Title: CTHT_0018870 (T-complex protein 1 subunit eta), Chaetomium thermophilum

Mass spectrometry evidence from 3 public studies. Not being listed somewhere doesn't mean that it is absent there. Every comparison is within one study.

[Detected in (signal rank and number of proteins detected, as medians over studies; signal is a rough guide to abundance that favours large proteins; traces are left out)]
* mycelium: #160 of 3700 (1 study)
* cultured cells: #570 of 5000 (1 study)

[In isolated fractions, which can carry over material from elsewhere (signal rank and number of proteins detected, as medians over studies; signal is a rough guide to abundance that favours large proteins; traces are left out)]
* cultured cells, high-molecular-weight SEC fractions: #110 of 3000 (1 study)